# Metabolites in human clear cell renal cell carcinoma sampled intraoperatively (rows 1–189 of 379)

Tumour biopsies were taken from patients with clear cell renal cell carcinoma (ccRCC) during radical nephrectomy, before the renal artery was tied, so the tissue still had its blood supply. The patients were receiving an infusion of 13C-labelled glucose. Polar metabolites were extracted with cold methanol/acetonitrile and measured by HILIC LC-MS. Most ccRCC tumours lose the VHL tumour suppressor, which stabilises hypoxia-inducible factors and reprograms metabolism.

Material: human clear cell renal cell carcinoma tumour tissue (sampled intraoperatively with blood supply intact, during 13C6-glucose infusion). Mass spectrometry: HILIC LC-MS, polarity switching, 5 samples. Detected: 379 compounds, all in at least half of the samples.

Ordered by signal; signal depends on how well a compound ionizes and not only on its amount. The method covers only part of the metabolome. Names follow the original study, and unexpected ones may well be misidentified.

| Rank | Name |
| --- | --- |
| 1 | Carnitine |
| 2 | Glycerophosphocholine |
| 3 | CAR 2:0 |
| 4 | Creatine |
| 5 | Betaine |
| 6 | Palmitic acid |
| 7 | Lactic acid |
| 8 | Proline |
| 9 | Choline |
| 10 | Phosphocholine |
| 11 | Adenosine |
| 12 | Creatinine |
| 13 | Stearic acid |
| 14 | Arginine |
| 15 | Citric acid |
| 16 | Uric acid |
| 17 | Leucine |
| 18 | Glutathione |
| 19 | Proline betaine |
| 20 | Malic acid |
| 21 | Taurine |
| 22 | Phenylalanine |
| 23 | Glutamic acid |
| 24 | CAR 3:0 |
| 25 | SM with a 16:0 acyl chain |
| 26 | Oleic acid |
| 27 | Inosine |
| 28 | Methylhistidine |
| 29 | Inositol |
| 30 | Gluconic acid |
| 31 | Lysine |
| 32 | Isoleucine |
| 33 | Alanine |
| 34 | Hypoxanthine |
| 35 | AMP |
| 36 | Threonic acid |
| 37 | Threonine |
| 38 | Aspartic acid |
| 39 | Hexitol |
| 40 | N-Acetylarginine |
| 41 | Arachidonic acid |
| 42 | Citrulline |
| 43 | CAR 4:0 |
| 44 | Pyroglutamic acid |
| 45 | 1,5-Anhydroglucitol |
| 46 | Linoleic acid |
| 47 | Tryptophan |
| 48 | Glucose |
| 49 | Tryptophan betaine |
| 50 | Glutamine |
| 51 | UDP-N-acetylglucosamine |
| 52 | Hydroxybutyrylcarnitine |
| 53 | N-Acetylaspartic acid |
| 54 | Indole-3-acrylic acid |
| 55 | Methionine |
| 56 | 1-Methylnicotinamide |
| 57 | p-Cresol sulfate |
| 58 | Ornithine |
| 59 | Erythronic acid |
| 60 | Deoxycarnitine |
| 61 | Myristic acid |
| 62 | PC 16:0_16:0 |
| 63 | beta-Alanine |
| 64 | Nicotinamide |
| 65 | Glutathione disulfide |
| 66 | N-Acetylneuraminic acid |
| 67 | CAR 18:0 |
| 68 | 2-Oxoglutaric acid |
| 69 | Phosphoethanolamine |
| 70 | Amoxicillin |
| 71 | CAR 16:0 |
| 72 | Glycerophosphoethanolamine |
| 73 | N-Methylproline |
| 74 | CAR 18:1 |
| 75 | Uridine |
| 76 | Lidocaine |
| 77 | Guanosine |
| 78 | 2,2,6,6-Tetramethyl-4-piperidinol |
| 79 | UDP-glucose |
| 80 | beta-Citrylglutamic acid |
| 81 | Guanidoacetic acid |
| 82 | Kynurenine |
| 83 | gamma-Glutamylglutamic acid |
| 84 | Cystine |
| 85 | NAD+ |
| 86 | Dimethylarginine |
| 87 | Glycerol 2-phosphate |
| 88 | Adenine |
| 89 | Glycerophosphoinositol |
| 90 | 2-Hydroxyglutaric acid |
| 91 | N-alpha-Acetyllysine |
| 92 | N6-Methyllysine |
| 93 | Norlidocaine |
| 94 | Carnitinamide |
| 95 | N-Acetylserine |
| 96 | Valine |
| 97 | Caprolactam |
| 98 | UMP |
| 99 | 2-Furoic acid |
| 100 | Laudanosine |
| 101 | Ergothioneine |
| 102 | Cytidine |
| 103 | 4-Methyl-2-oxopentanoic acid |
| 104 | N-Acetylthreonine |
| 105 | N,N-Dimethylaniline |
| 106 | Glycerol 3-phosphate |
| 107 | CAR 5:0 |
| 108 | Pentose phosphate |
| 109 | Homoarginine |
| 110 | Acetaminophen glucuronide |
| 111 | Succinic acid |
| 112 | N6,N6,N6-Trimethyllysine |
| 113 | Thioproline |
| 114 | 4-Dodecylbenzenesulfonic acid |
| 115 | Phosphocreatine |
| 116 | S-Adenosylhomocysteine |
| 117 | Trigonelline |
| 118 | Pantothenic acid |
| 119 | Pseudouridine |
| 120 | ADP |
| 121 | Phenol sulfate |
| 122 | 4-Phenolsulfonic acid |
| 123 | 4-Hydroxyproline |
| 124 | Aconitic acid |
| 125 | 4-Hydroxyphenyllactic acid |
| 126 | Palmitoylethanolamide |
| 127 | Hexose phosphate |
| 128 | Linolenic acid |
| 129 | Glycerol |
| 130 | Tyrosine |
| 131 | Ricinoleic acid |
| 132 | Pentadecanoic acid |
| 133 | Heptadecanoic acid |
| 134 | UDP-glucuronic acid |
| 135 | N-Acetylglutamic acid |
| 136 | Lauric acid |
| 137 | CAR 18:2 |
| 138 | Carbamoyl phosphate |
| 139 | Erucic acid |
| 140 | N-Acetylglutamine |
| 141 | Asparagine |
| 142 | Hydroxyhexadecanoic acid |
| 143 | Fumaric acid |
| 144 | N6-Acetyllysine |
| 145 | Indoxyl sulfate |
| 146 | Dibutyl phthalate |
| 147 | N-Acetylhistidine |
| 148 | Imidazole lactic acid |
| 149 | Serine |
| 150 | 3,4-Dihydroxybenzenesulfonic acid |
| 151 | N-Acetylasparagine |
| 152 | Ketoisoleucine |
| 153 | Pipecolic acid |
| 154 | GMP |
| 155 | Xanthine |
| 156 | 4-Ethoxyethylbenzoate |
| 157 | S-Adenosylmethionine |
| 158 | Succinylcarnitine |
| 159 | 5,6-Dimethylbenzimidazole |
| 160 | 1-Methyladenosine |
| 161 | IMP |
| 162 | 5'-Methylthioadenosine |
| 163 | Ophthalmic acid |
| 164 | Aminoadipic acid |
| 165 | Guanine |
| 166 | Propylurofuranate |
| 167 | epsilon-(gamma-Glutamyl)lysine |
| 168 | ADP-ribose |
| 169 | Sphingomyelin |
| 170 | Decanamide |
| 171 | Quinic acid |
| 172 | Sarcosine |
| 173 | Urocanic acid |
| 174 | ATP |
| 175 | Glucuronic acid |
| 176 | 11-Eicosenoic acid |
| 177 | CAR 14:0 |
| 178 | N-Acetylhexosamine phosphate |
| 179 | N-Acetyltaurine |
| 180 | 1-Aminocyclopropanecarboxylic acid |
| 181 | Decanoic acid |
| 182 | Histidine |
| 183 | Methionine sulfoxide |
| 184 | 3,5-Di-tert-butyl-4-hydroxybenzaldehyde |
| 185 | CAR 6:0 |
| 186 | o-Toluidine |
| 187 | Ribonic acid |
| 188 | Theobromine |
| 189 | Hydroxystearic acid |

Carnitine, glycerophosphocholine, acetylcarnitine, creatine and betaine lead the list, alongside abundant amino acids and lactate. Kynurenine and 2-hydroxyglutarate are detected; both have been reported to accumulate in ccRCC. Lower down are drugs given around surgery, such as lidocaine, ondansetron, metoclopramide and amoxicillin, which reflect patient treatment rather than tumour metabolism.